Title: Macaca mulatta CRIP1 – Cysteine-rich protein 1

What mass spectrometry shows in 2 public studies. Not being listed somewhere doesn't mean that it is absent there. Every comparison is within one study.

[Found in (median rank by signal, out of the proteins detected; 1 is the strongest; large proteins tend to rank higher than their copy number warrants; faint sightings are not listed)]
- femoral artery | rank 34 of 3500 (1 study)
- femoral vein | rank 72 of 3300 (1 study)
- thyroid gland | rank 99 of 5000 (1 study)
- thymus | rank 120 of 6800 (1 study)
- spleen | rank 160 of 6400 (1 study)
- fallopian tube | rank 180 of 6400 (1 study)
- stomach | rank 220 of 6600 (1 study)
- duodenum | rank 210 of 5900 (1 study)
- uterus | rank 230 of 4800 (1 study)
- pituitary gland | rank 460 of 7200 (1 study)
- carotid artery | rank 380 of 4500 (1 study)
- ovary | rank 430 of 4400 (1 study)
- cecum | rank 540 of 6500 (1 study)
- heart | rank 500 of 3300 (1 study)
- lung | rank 890 of 6200 (1 study)
- liver | rank 1200 of 4900 (1 study)
- frontal pole | rank 1400 of 6000 (1 study)
- ileocecum | rank 1400 of 5300 (1 study)
- facial skin | rank 1200 of 3400 (1 study)
- seminal plasma | rank 960 of 1600 (1 study)
- skin of back | rank 1800 of 5300 (1 study)
- skeletal muscle | rank 1100 of 2000 (1 study)
- kidney | rank 2000 of 5900 (1 study)
- adrenal gland | rank 2400 of 7100 (1 study)
- superior temporal gyrus | rank 2500 of 6000 (1 study)
- hypothalamus | rank 3100 of 6100 (1 study)

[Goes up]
- elderly (23-27 years) vs juvenile (3 years) [ovary of female rhesus macaques]: 5.9-fold (n=4)